NADPH oxidase 2 (Cybb) in Rattus norvegicus

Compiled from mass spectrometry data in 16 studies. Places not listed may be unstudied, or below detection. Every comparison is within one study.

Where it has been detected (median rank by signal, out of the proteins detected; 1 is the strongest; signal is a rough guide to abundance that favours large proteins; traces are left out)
• biotube graft  #87 of 1600 (1 study)
• NR8383 cells  #330 of 6000 (1 study)
• blood  #550 of 1400 (1 study)
• lung  #2200 of 7600 (2 studies, 2000 to 2400)
• skeletal muscle  #1600 of 3400 (1 study)
• thymus  #2000 of 3800 (1 study)
• liver  #2800 of 5900 (2 studies, 2400 to 3200)
• spinal cord  #3400 of 7100 (1 study)
• kidney  #3700 of 7300 (3 studies, 3500 to 5300)
• neurointermediate lobe of pituitary  #4100 of 7400 (2 studies, 3800 to 4400)
• heart  #4100 of 6500 (2 studies)

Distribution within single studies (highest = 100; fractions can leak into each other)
• skeletal muscle 100, lung 62, kidney 34

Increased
• right cerebral cortex of adult rats | MCAO with 7 days reperfusion vs sham | 2.1× (n=4)
• right cerebral cortex of adult rats | MCAO with 14 days reperfusion vs sham | 2.3× (n=4)
• lung tissue of rats | 3 h after oleic acid vs before treatment | 2.5× (n=3)
• lung tissue of rats | 6 h after oleic acid vs before treatment | 2× (n=3)

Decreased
• angiotumoroids of primary rat breast tumor cells co-cultured with adipose-derived microvascular fragments in low-attachment culture vs spheroids of rat adipose-derived microvascular fragments grown in low-attachment culture | angiotumoroid (tumor cells plus microvascular fragments) vs microvascular fragment spheroid | quantified only in MVF spheroid (n=4)

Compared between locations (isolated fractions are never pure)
• femoral bone tissue of rats | defect callus with scaffold vs contralateral bone, diabetic rats, 21 days | 1.9× lower (n=4)
• Rattus norvegicus | lung vs kidney | 1.7× higher (n=4)
• Rattus norvegicus | leg muscle vs kidney | 3.3× higher (n=4)